Ribose-5-phosphate isomerase A (rpiA), Pseudomonas aeruginosa

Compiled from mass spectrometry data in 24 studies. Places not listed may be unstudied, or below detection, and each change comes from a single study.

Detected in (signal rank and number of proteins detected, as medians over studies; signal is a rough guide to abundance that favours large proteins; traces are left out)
• pellicle biofilm | no. 300 of 1800 (1 study)
• cultured cells | no. 710 of 2700 (19 studies, middle half 660 to 950)
• cultured cells (Pseudomonas aeruginosa with Pseudomonas phage phiKZ) | no. 1200 of 3000 (2 studies, 680 to 1700)
• intracellular in epithelial cells (Pseudomonas aeruginosa with Homo sapiens) | no. 1500 of 4200 (1 study)
• cultured cells (Pseudomonas aeruginosa with Pseudomonas phage WCHPA-P1) | no. 1800 of 3400 (1 study)

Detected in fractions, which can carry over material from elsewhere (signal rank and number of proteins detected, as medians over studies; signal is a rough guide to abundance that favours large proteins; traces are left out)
• cultured cells, soluble fraction | no. 460 of 2200 (1 study)
• cultured cells, membranes | no. 950 of 3600 (1 study)

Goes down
• 6 h vs 1 h of growth, in Pseudomonas aeruginosa PA14 liquid cultures: 1.8-fold (n=4)
• 10 h vs 1 h of growth, in Pseudomonas aeruginosa PA14 liquid cultures: 1.6-fold (n=4)